**Dmel\CG10799 (IP16508p), Drosophila melanogaster [A1Z9B5]**

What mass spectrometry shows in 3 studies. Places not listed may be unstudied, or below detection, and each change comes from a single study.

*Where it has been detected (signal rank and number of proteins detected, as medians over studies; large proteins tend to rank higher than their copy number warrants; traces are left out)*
- prepupa [no. 1900 of 6900 (1 study)]
- larva [no. 2400 of 5100 (2 studies, 1900 to 2900)]

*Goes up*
- salm knockdown vs wild type, in indirect flight muscles of adult Drosophila melanogaster: 2.4-fold (n=2)
- POLγ exonuclease-deficient mtDNA mutator vs tamas wild-type control, in whole third instar Drosophila melanogaster larvae: 2.2-fold (n=4)
- Lsp2 knockdown vs control, in Drosophila melanogaster prepupae: 1.5-fold (n=6)

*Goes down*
- heterozygous dilp1 mutation vs mtDNA mutator alone, in whole third instar Drosophila melanogaster larvae: 1.9-fold (n=4)

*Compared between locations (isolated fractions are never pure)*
- jump muscle vs flight muscle, in Drosophila melanogaster: 2-fold higher (n=2)